Human ReNcell neural progenitors in 3D culture: day 18 versus day 0 of neuronal induction (rows 1–255 of 3574)

ReNcell VM cells are immortalised human neural progenitors from fetal ventral midbrain that produce neurons and astrocytes on differentiation. Here, 3D-optimised cultures 18 days after neuronal induction are compared with 3D cultures before induction. The study reported stronger neuronal marker gains in 3D than in conventional 2D culture.

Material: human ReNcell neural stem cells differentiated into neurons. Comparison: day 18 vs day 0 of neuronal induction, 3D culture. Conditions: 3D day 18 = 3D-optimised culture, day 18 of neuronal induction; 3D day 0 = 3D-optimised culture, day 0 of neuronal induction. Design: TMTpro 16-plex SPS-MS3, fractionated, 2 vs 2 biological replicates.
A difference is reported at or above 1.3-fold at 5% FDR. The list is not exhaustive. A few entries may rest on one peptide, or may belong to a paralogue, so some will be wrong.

Of 7292 proteins compared, 1794 were higher and 1780 lower in “3D day 18” than in “3D day 0”.

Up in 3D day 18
gene_name,accession,protein_name,fold,consistent_replicates
BDNF,P23560,Neurotrophic factor BDNF precursor form,29x,2/2
BBOX1,O75936,Gamma-butyrobetaine dioxygenase,25x,2/2
APOE,P02649,Apolipoprotein E,21x,2/2
HEPACAM,Q14CZ8,Hepatic and glial cell adhesion molecule,19x,2/2
ACSL6,Q9UKU0,Long-chain-fatty-acid--CoA ligase 6,18x,2/2
CRLF1,O75462,Cytokine receptor-like factor 1,18x,2/2
AQP4,P55087,Aquaporin-4,12x,2/2
ANOS1,P23352,Anosmin-1,12x,2/2
ADCY2,Q08462,Adenylate cyclase type 2,11x,2/2
NCAN,O14594,Neurocan core protein,11x,2/2
MFGE8,Q08431,Lactadherin,11x,2/2
DHRS3,O75911,Short-chain dehydrogenase/reductase 3,9.8x,2/2
MAOB,P27338,Amine oxidase [flavin-containing] B,9.2x,2/2
SEPTIN3,Q9UH03,Neuronal-specific septin-3,8.9x,2/2
EPHB1,P54762,Ephrin type-B receptor 1,8.1x,2/2
PPP2R2B,Q00005,Serine/threonine-protein phosphatase 2A 55 kDa regulatory subunit B beta isoform,8.1x,2/2
TGFB2,P61812,Transforming growth factor beta-2 proprotein,8x,2/2
TNR,Q92752,Tenascin-R,7.8x,2/2
ALDH1L1,O75891,Cytosolic 10-formyltetrahydrofolate dehydrogenase,7.5x,2/2
EGFR,P00533,Epidermal growth factor receptor,7.5x,2/2
AKR1C1,Q04828,Aldo-keto reductase family 1 member C1,7.3x,2/2
PHYHIPL,Q96FC7,Phytanoyl-CoA hydroxylase-interacting protein-like,7.3x,2/2
CDO1,Q16878,Cysteine dioxygenase type 1,7.1x,2/2
WNT5A,P41221,Protein Wnt-5a,7.1x,2/2
ADCY8,P40145,Adenylate cyclase type 8,7.1x,2/2
AGRN,O00468,Agrin,6.9x,2/2
AKR1D1,P51857,Aldo-keto reductase family 1 member D1,6.8x,2/2
QPRT,Q15274,Nicotinate-nucleotide pyrophosphorylase [carboxylating],6.6x,2/2
CRISPLD1,Q9H336,Cysteine-rich secretory protein LCCL domain-containing 1,6.6x,2/2
BAIAP3,O94812,BAI1-associated protein 3,6.6x,2/2
S1PR1,P21453,Sphingosine 1-phosphate receptor 1,6.5x,2/2
CLU,P10909,Clusterin,6.5x,2/2
AKR1C3,P42330,Aldo-keto reductase family 1 member C3,6.4x,2/2
CALB1,P05937,Calbindin,6.4x,2/2
KCNN3,Q9UGI6,Small conductance calcium-activated potassium channel protein 3,6.2x,2/2
AK4,P27144,"Adenylate kinase 4, mitochondrial",6.2x,2/2
MAPT,P10636,Microtubule-associated protein tau,6.2x,2/2
GNAO1,P09471,Guanine nucleotide-binding protein G(o) subunit alpha,6.2x,2/2
SEMA3A,Q14563,Semaphorin-3A,6.1x,2/2
DTHD1,Q6ZMT9,Death domain-containing protein 1,6.1x,2/2
PGAM2,P15259,Phosphoglycerate mutase 2,6x,2/2
ALDH6A1,Q02252,"Methylmalonate-semialdehyde/malonate-semialdehyde dehydrogenase [acylating], mitochondrial",6x,2/2
NTRK2,Q16620,BDNF/NT-3 growth factors receptor,5.9x,2/2
ADCY7,P51828,Adenylate cyclase type 7,5.9x,2/2
ALDOB,P05062,Fructose-bisphosphate aldolase B,5.9x,2/2
FBLL1,A6NHQ2,RNA 2'-O-methyltransferase FBLL1,5.8x,2/2
SLC1A4,P43007,Neutral amino acid transporter A,5.8x,2/2
ABAT,P80404,"4-aminobutyrate aminotransferase, mitochondrial",5.7x,2/2
AOX1,Q06278,Aldehyde oxidase,5.6x,2/2
METRN,Q9UJH8,Meteorin,5.6x,2/2
ABCA1,O95477,Phospholipid-transporting ATPase ABCA1,5.5x,2/2
IRAG1,Q9Y6F6,"Inositol 1,4,5-triphosphate receptor associated 1",5.5x,2/2
NEBL,O76041,Nebulette,5.4x,2/2
NMNAT3,Q96T66,Nicotinamide/nicotinic acid mononucleotide adenylyltransferase 3,5.4x,2/2
ALDH1A1,P00352,Aldehyde dehydrogenase 1A1,5.4x,2/2
ATP1A3,P13637,Sodium/potassium-transporting ATPase subunit alpha-3,5.4x,2/2
MAOA,P21397,Amine oxidase [flavin-containing] A,5.3x,2/2
MTTP,P55157,Microsomal triglyceride transfer protein large subunit,5.1x,2/2
COL26A1,Q96A83,Collagen alpha-1(XXVI) chain,5.1x,2/2
TMCC3,Q9ULS5,Transmembrane and coiled-coil domain protein 3,5.1x,2/2
HTRA1,Q92743,Serine protease HTRA1,5.1x,2/2
SNTA1,Q13424,Alpha-1-syntrophin,5.1x,2/2
CSPG5,O95196,Chondroitin sulfate proteoglycan 5,5x,2/2
LIPG,Q9Y5X9,Endothelial lipase,4.9x,2/2
SMOC1,Q9H4F8,SPARC-related modular calcium-binding protein 1,4.9x,2/2
PRODH,O43272,"Proline dehydrogenase 1, mitochondrial",4.9x,2/2
ASAH1,Q13510,Acid ceramidase,4.8x,2/2
PDGFC,Q9NRA1,Platelet-derived growth factor C,4.8x,2/2
BCAN,Q96GW7,Brevican core protein,4.8x,2/2
DIRAS2,Q96HU8,GTP-binding protein Di-Ras2,4.7x,2/2
IGSF8,Q969P0,Immunoglobulin superfamily member 8,4.7x,2/2
VEPH1,Q14D04,Ventricular zone-expressed PH domain-containing protein homolog 1,4.7x,2/2
OTC,P00480,"Ornithine transcarbamylase, mitochondrial",4.6x,2/2
BMP1,P13497,Bone morphogenetic protein 1,4.6x,2/2
COL18A1,P39060,Collagen alpha-1(XVIII) chain,4.6x,2/2
TTYH2,Q9BSA4,Protein tweety homolog 2,4.6x,2/2
DAG1,Q14118,Dystroglycan 1,4.5x,2/2
ALDH8A1,Q9H2A2,2-aminomuconic semialdehyde dehydrogenase,4.4x,2/2
DPYS,Q14117,Dihydropyrimidinase,4.4x,2/2
SLC15A2,Q16348,Solute carrier family 15 member 2,4.4x,2/2
WSCD1,Q658N2,Sialate:O-sulfotransferase 1,4.3x,2/2
MLIP,Q5VWP3,Muscular LMNA-interacting protein,4.3x,2/2
HS3ST2,Q9Y278,Heparan sulfate glucosamine 3-O-sulfotransferase 2,4.3x,2/2
ARSG,Q96EG1,Arylsulfatase G,4.3x,2/2
ALDH5A1,P51649,"Succinate-semialdehyde dehydrogenase, mitochondrial",4.3x,2/2
ARG1,P05089,Arginase-1,4.2x,2/2
CLEC18B,Q6UXF7,C-type lectin domain family 18 member B,4.2x,2/2
CAMK2G,Q13555,Calcium/calmodulin-dependent protein kinase type II subunit gamma,4.2x,2/2
BLVRB,P30043,Flavin reductase (NADPH),4.2x,2/2
FAM186B,Q8IYM0,Protein FAM186B,4.2x,2/2
SLC4A4,Q9Y6R1,Electrogenic sodium bicarbonate cotransporter 1,4.2x,2/2
ADCYAP1R1,P41586,Pituitary adenylate cyclase-activating polypeptide type I receptor,4.1x,2/2
TMT1A,Q9H8H3,Thiol S-methyltransferase TMT1A,4.1x,2/2
EPHX1,P07099,Epoxide hydrolase 1,4.1x,2/2
RRAGD,Q9NQL2,Ras-related GTP-binding protein D,4.1x,2/2
HKDC1,Q2TB90,Hexokinase HKDC1,4.1x,2/2
DCX,O43602,Neuronal migration protein doublecortin,4.1x,2/2
GM2A,P17900,Ganglioside GM2 activator,4.1x,2/2
KBTBD11,O94819,Kelch repeat and BTB domain-containing protein 11,4.1x,2/2
LRRC17,Q8N6Y2,Leucine-rich repeat-containing protein 17,4.1x,2/2
ALDH2,P05091,"Aldehyde dehydrogenase, mitochondrial",4x,2/2
CHST6,Q9GZX3,Carbohydrate sulfotransferase 6,4x,2/2
GABBR2,O75899,Gamma-aminobutyric acid type B receptor subunit 2,4x,2/2
PRCP,P42785,Lysosomal Pro-X carboxypeptidase,4x,2/2
SSC5D,A1L4H1,Soluble scavenger receptor cysteine-rich domain-containing protein SSC5D,4x,2/2
TIMP3,P35625,Metalloproteinase inhibitor 3,4x,2/2
PLXNA2,O75051,Plexin-A2,4x,2/2
TPPP,O94811,Tubulin polymerization-promoting protein,4x,2/2
TTYH1,Q9H313,Protein tweety homolog 1,4x,2/2
CCN2,P29279,CCN family member 2,4x,2/2
CHRDL1,Q9BU40,Chordin-like protein 1,4x,2/2
SNCAIP,Q9Y6H5,Synphilin-1,3.9x,2/2
ITGA7,Q13683,Integrin alpha-7,3.9x,2/2
CES2,O00748,Cocaine esterase,3.9x,2/2
NDST3,O95803,Bifunctional heparan sulfate N-deacetylase/N-sulfotransferase 3,3.9x,2/2
GSTM2,P28161,Glutathione S-transferase Mu 2,3.8x,2/2
TMEM65,Q6PI78,Transmembrane protein 65,3.8x,2/2
GPM6A,P51674,Neuronal membrane glycoprotein M6-a,3.8x,2/2
PBXIP1,Q96AQ6,Pre-B-cell leukemia transcription factor-interacting protein 1,3.8x,2/2
TGM2,P21980,Protein-glutamine gamma-glutamyltransferase 2,3.8x,2/2
ATP2B4,P23634,Plasma membrane calcium-transporting ATPase 4,3.7x,2/2
GDPD2,Q9HCC8,Glycerophosphoinositol inositolphosphodiesterase GDPD2,3.7x,2/2
CDHR1,Q96JP9,Cadherin-related family member 1,3.7x,2/2
FZD2,Q14332,Frizzled-2,3.7x,2/2
CRABP1,P29762,Cellular retinoic acid-binding protein 1,3.7x,2/2
SYBU,Q9NX95,Syntabulin,3.7x,2/2
COL4A6,Q14031,Collagen alpha-6(IV) chain,3.7x,2/2
RACGAP1,Q9H0H5,Rac GTPase-activating protein 1,3.7x,2/2

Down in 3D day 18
gene,protein_id,protein_name,fold,consistent_replicates
LZTS1,Q9Y250,Leucine zipper putative tumor suppressor 1,14x,2/2
TPX2,Q9ULW0,Targeting protein for Xklp2,8.6x,2/2
RRM2,P31350,Ribonucleoside-diphosphate reductase subunit M2,7.9x,2/2
YBX3,P16989,Y-box-binding protein 3,7.3x,2/2
CDC42EP3,Q9UKI2,Cdc42 effector protein 3,6.4x,2/2
IGFBP5,P24593,Insulin-like growth factor-binding protein 5,6x,2/2
LIMD2,Q9BT23,LIM domain-containing protein 2,5.7x,2/2
H1-3,P16402,Histone H1.3,5.7x,2/2
RGS10,O43665,Regulator of G-protein signaling 10,5.6x,2/2
EIF4EBP1,Q13541,Eukaryotic translation initiation factor 4E-binding protein 1,5.3x,2/2
ZFAND5,O76080,AN1-type zinc finger protein 5,5.2x,2/2
CKAP2,Q8WWK9,Cytoskeleton-associated protein 2,5.1x,2/2
DNAJC9,Q8WXX5,DnaJ homolog subfamily C member 9,4.9x,2/2
CMC2,Q9NRP2,COX assembly mitochondrial protein 2 homolog,4.9x,2/2
DCBLD2,Q96PD2,"Discoidin, CUB and LCCL domain-containing protein 2",4.6x,2/2
DHPS,P49366,Deoxyhypusine synthase,4.6x,2/2
TRIR,Q9BQ61,Telomerase RNA component interacting RNase,4.6x,2/2
COA4,Q9NYJ1,"Cytochrome c oxidase assembly factor 4 homolog, mitochondrial",4.5x,2/2
KIFC1,Q9BW19,Kinesin-like protein KIFC1,4.5x,2/2
CENPU,Q71F23,Centromere protein U,4.4x,2/2
HMGA1,P17096,High mobility group protein HMG-I/HMG-Y,4.3x,2/2
C11orf98,E9PRG8,Uncharacterized protein C11orf98,4.2x,2/2
ANP32B,Q92688,Acidic leucine-rich nuclear phosphoprotein 32 family member B,4.2x,2/2
JUND,P17535,Transcription factor JunD,4.2x,2/2
ZNF787,Q6DD87,Zinc finger protein 787,4.1x,2/2
HPRT1,P00492,Hypoxanthine-guanine phosphoribosyltransferase,4.1x,2/2
JPT1,Q9UK76,Jupiter microtubule associated homolog 1,4.1x,2/2
S100A4,P26447,Protein S100-A4,4.1x,2/2
MYCBP,Q99417,c-Myc-binding protein,4x,2/2
FOSL1,P15407,Fos-related antigen 1,4x,2/2
RRP36,Q96EU6,Ribosomal RNA processing protein 36 homolog,3.9x,2/2
CFDP1,Q9UEE9,Craniofacial development protein 1,3.9x,2/2
H1-5,P16401,Histone H1.5,3.9x,2/2
CRIPT,Q9P021,Cysteine-rich PDZ-binding protein,3.9x,2/2
JPT2,Q9H910,Jupiter microtubule associated homolog 2,3.9x,2/2
RPUSD2,Q8IZ73,Pseudouridylate synthase RPUSD2,3.9x,2/2
MAX,P61244,Protein max,3.9x,2/2
SET,Q01105,Protein SET,3.9x,2/2
FBLN1,P23142,Fibulin-1,3.9x,2/2
C5orf24,Q7Z6I8,UPF0461 protein C5orf24,3.8x,2/2
PNMA2,Q9UL42,Paraneoplastic antigen Ma2,3.8x,2/2
CHCHD1,Q96BP2,Small ribosomal subunit protein mS37,3.8x,2/2
MKI67,P46013,Proliferation marker protein Ki-67,3.8x,2/2
SEMA7A,O75326,Semaphorin-7A,3.8x,2/2
CCNK,O75909,Cyclin-K,3.8x,2/2
NOP16,Q9Y3C1,Nucleolar protein 16,3.8x,2/2
HMGB2,P26583,High mobility group protein B2,3.7x,2/2
PCNA,P12004,Proliferating cell nuclear antigen,3.7x,2/2
PRR12,Q9ULL5,Proline-rich protein 12,3.7x,2/2
RPP21,Q9H633,Ribonuclease P protein subunit p21,3.6x,2/2
MAML2,Q8IZL2,Mastermind-like protein 2,3.6x,2/2
DCTPP1,Q9H773,dCTP pyrophosphatase 1,3.6x,2/2
CCDC12,Q8WUD4,Coiled-coil domain-containing protein 12,3.6x,2/2
NOL7,Q9UMY1,U3 small nucleolar RNA-associated protein NOL7,3.6x,2/2
PAIP2,Q9BPZ3,Polyadenylate-binding protein-interacting protein 2,3.6x,2/2
DLGAP5,Q15398,Disks large-associated protein 5,3.6x,2/2
BTF3,P20290,Transcription factor BTF3,3.6x,2/2
KIAA1143,Q96AT1,Uncharacterized protein KIAA1143,3.6x,2/2
PINX1,Q96BK5,PIN2/TERF1-interacting telomerase inhibitor 1,3.6x,2/2
GTF2A2,P52657,Transcription initiation factor IIA subunit 2,3.6x,2/2
SENP6,Q9GZR1,Sentrin-specific protease 6,3.6x,2/2
SPAG7,O75391,Sperm-associated antigen 7,3.5x,2/2
FAM32A,Q9Y421,Protein FAM32A,3.5x,2/2
PJA2,O43164,E3 ubiquitin-protein ligase Praja-2,3.5x,2/2
WBP4,O75554,WW domain-binding protein 4,3.5x,2/2
SH3KBP1,Q96B97,SH3 domain-containing kinase-binding protein 1,3.5x,2/2
COA5,Q86WW8,Cytochrome c oxidase assembly factor 5,3.5x,2/2
CRYBG1,Q9Y4K1,Beta/gamma crystallin domain-containing protein 1,3.5x,2/2
CAPS,Q13938,Calcyphosin,3.4x,2/2
LTV1,Q96GA3,Protein LTV1 homolog,3.4x,2/2
CCDC86,Q9H6F5,Coiled-coil domain-containing protein 86,3.4x,2/2
SMAP,O00193,Small acidic protein,3.4x,2/2
GPBP1L1,Q9HC44,Vasculin-like protein 1,3.3x,2/2
SNRPB2,P08579,U2 small nuclear ribonucleoprotein B'',3.3x,2/2
SMNDC1,O75940,Survival of motor neuron-related-splicing factor 30,3.3x,2/2
ZNF622,Q969S3,Cytoplasmic 60S subunit biogenesis factor ZNF622,3.3x,2/2
FAU,P62861,Ubiquitin-like FUBI-ribosomal protein eS30 fusion protein,3.3x,2/2
NRBF2,Q96F24,Nuclear receptor-binding factor 2,3.3x,2/2
DERPC,P0CG12,Decreased expression in renal and prostate cancer protein,3.3x,2/2
FBLIM1,Q8WUP2,Filamin-binding LIM protein 1,3.3x,2/2
IRF2BP2,Q7Z5L9,Interferon regulatory factor 2-binding protein 2,3.3x,2/2
PPP1R14B,Q96C90,Protein phosphatase 1 regulatory subunit 14B,3.3x,2/2
CHAF1A,Q13111,Chromatin assembly factor 1 subunit A,3.3x,2/2
TOP2A,P11388,DNA topoisomerase 2-alpha,3.2x,2/2
HNRNPAB,Q99729,Heterogeneous nuclear ribonucleoprotein A/B,3.2x,2/2
CWC15,Q9P013,Spliceosome-associated protein CWC15 homolog,3.2x,2/2
PRRC2B,Q5JSZ5,Protein PRRC2B,3.2x,2/2
ZYX,Q15942,Zyxin,3.2x,2/2
TIMM8B,Q9Y5J9,Mitochondrial import inner membrane translocase subunit Tim8 B,3.2x,2/2
C1orf174,Q8IYL3,UPF0688 protein C1orf174,3.2x,2/2
LYAR,Q9NX58,Cell growth-regulating nucleolar protein,3.2x,2/2
KMT2C,Q8NEZ4,Histone-lysine N-methyltransferase 2C,3.2x,2/2
AIF1L,Q9BQI0,Allograft inflammatory factor 1-like,3.1x,2/2
ELOF1,P60002,Transcription elongation factor 1 homolog,3.1x,2/2
CCDC137,Q6PK04,Coiled-coil domain-containing protein 137,3.1x,2/2
WDR4,P57081,tRNA (guanine-N(7)-)-methyltransferase non-catalytic subunit WDR4,3.1x,2/2
BAG4,O95429,BAG family molecular chaperone regulator 4,3.1x,2/2
RBIS,Q8N0T1,Ribosomal biogenesis factor,3.1x,2/2
RPS28,P62857,Small ribosomal subunit protein eS28,3.1x,2/2
PRRC2C,Q9Y520,Protein PRRC2C,3.1x,2/2
RPL23A,P62750,Large ribosomal subunit protein uL23,3.1x,2/2
POLR1G,O15446,DNA-directed RNA polymerase I subunit RPA34,3.1x,2/2
SHC1,P29353,SHC-transforming protein 1,3.1x,2/2
DOP1A,Q5JWR5,Protein DOP1A,3.1x,2/2
SF1,Q15637,Splicing factor 1,3.1x,2/2
GPATCH4,Q5T3I0,G patch domain-containing protein 4,3.1x,2/2
TES,Q9UGI8,Testin,3.1x,2/2
KCNH1,O95259,Voltage-gated delayed rectifier potassium channel KCNH1,3.1x,2/2
CEP170B,Q9Y4F5,Centrosomal protein of 170 kDa protein B,3.1x,2/2
ZCCHC8,Q6NZY4,Zinc finger CCHC domain-containing protein 8,3.1x,2/2
OBI1,Q5W0B1,ORC ubiquitin ligase 1,3.1x,2/2
CCNB1,P14635,G2/mitotic-specific cyclin-B1,3x,2/2
RGS14,O43566,Regulator of G-protein signaling 14,3x,2/2
TNRC6A,Q8NDV7,Trinucleotide repeat-containing gene 6A protein,3x,2/2
SAP130,Q9H0E3,Histone deacetylase complex subunit SAP130,3x,2/2
YBX1,P67809,Y-box-binding protein 1,3x,2/2
FNBP4,Q8N3X1,Formin-binding protein 4,3x,2/2
PPP1R10,Q96QC0,Serine/threonine-protein phosphatase 1 regulatory subunit 10,3x,2/2
SERBP1,Q8NC51,SERPINE1 mRNA-binding protein 1,3x,2/2
DUSP6,Q16828,Dual specificity protein phosphatase 6,3x,2/2
RRS1,Q15050,Ribosome biogenesis regulatory protein homolog,3x,2/2
BOD1L1,Q8NFC6,Biorientation of chromosomes in cell division protein 1-like 1,3x,2/2
SCAF11,Q99590,Protein SCAF11,3x,2/2
RPL39,P62891,Large ribosomal subunit protein eL39,3x,2/2
S100A6,P06703,Protein S100-A6,3x,2/2
NUP50,Q9UKX7,Nuclear pore complex protein Nup50,3x,2/2
UHRF1,Q96T88,E3 ubiquitin-protein ligase UHRF1,3x,2/2

BDNF is the largest increase (28.9-fold). It is accompanied by astrocyte and glial proteins such as APOE, HEPACAM, AQP4 and MAOB. Astrocyte and glial markers rank among the top increases alongside few neuronal proteins, so the differentiated culture is a mixed neuron-glia population, and the changes partly reflect glial differentiation. Decreases include chromatin proteins of dividing cells such as histone H1.3 and HMGA1, along with TPX2 and RRM2. Each group has only two biological replicates.